## N6-Carbamoylthreonyladenosine

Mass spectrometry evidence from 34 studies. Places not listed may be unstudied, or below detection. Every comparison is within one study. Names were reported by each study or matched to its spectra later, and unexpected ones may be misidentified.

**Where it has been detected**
  blood plasma (Homo sapiens): 11 studies
  blood serum (Mus musculus): 6 studies
  blood serum (Homo sapiens): 3 studies
  cecal contents (Mus musculus): 3 studies
  blood plasma (Mus musculus): 3 studies
  urine (Homo sapiens): 2 studies
  edible part (Allium cepa): 1 study
  edible part (Allium sativum): 1 study
  edible part (Beta vulgaris): 1 study
  skeletal muscle (Bos taurus): 1 study
  edible part (Capsicum annuum): 1 study
  edible part (Daucus carota): 1 study
  edible part (Fragaria x ananassa): 1 study
  blood serum (Homo sapiens with Plasmodium falciparum): 1 study
  liver (Homo sapiens): 1 study
  cerebrospinal fluid (Homo sapiens): 1 study
  edible part (Lactuca sativa): 1 study
  cecal contents (Mus musculus with Clostridioides difficile): 1 study
  lung (Mus musculus): 1 study
  feces (Mus musculus): 1 study
  blood plasma (Mus musculus with Plasmodium chabaudi): 1 study
  cecum (Mus musculus with Escherichia coli): 1 study
  cecum (Mus musculus): 1 study
  colon mucosa (Mus musculus): 1 study
  proximal small intestine contents (Mus musculus): 1 study
  mid small intestine contents (Mus musculus): 1 study
  distal small intestine contents (Mus musculus): 1 study
  edible part (Musa acuminata): 1 study
  edible part (Ocimum basilicum): 1 study
  fruit (Phoenix dactylifera): 1 study
  hippocampus (Rattus norvegicus): 1 study
  right ventricle (Rattus norvegicus): 1 study
  blood plasma (Rattus norvegicus): 1 study
  edible part (Solanum lycopersicum): 1 study
  edible part (Solanum tuberosum): 1 study
  edible part (Spinacia oleracea): 1 study
  edible part (Zea mays): 1 study

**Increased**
  Plasmodium chabaudi infection vs uninfected — plasma of female NZO/HILtJ mice — 1.5-fold (n=10)
  amoxicillin vs vehicle — luminal contents of the cecum of C57BL/6 mice — 21-fold (n=6)
  amoxicillin vs vehicle — luminal contents of the colon of C57BL/6 mice — 16-fold (n=5)
  amoxicillin vs vehicle — luminal contents of the distal small intestine of C57BL/6 mice — 3-fold (n=6)
  amoxicillin vs vehicle — luminal contents of the mid small intestine of C57BL/6 mice — 2.9-fold (n=6)
  amoxicillin vs vehicle — luminal contents of the stomach of C57BL/6 mice — 4.4-fold (n=6)

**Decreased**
  24 h after C. difficile challenge vs before challenge — cecal content of cefoperazone-treated adult C57BL/6 mice — 8.7-fold (n=7)
  30 h after C. difficile challenge vs before challenge — cecal content of cefoperazone-treated adult C57BL/6 mice — 6.3-fold (n=7)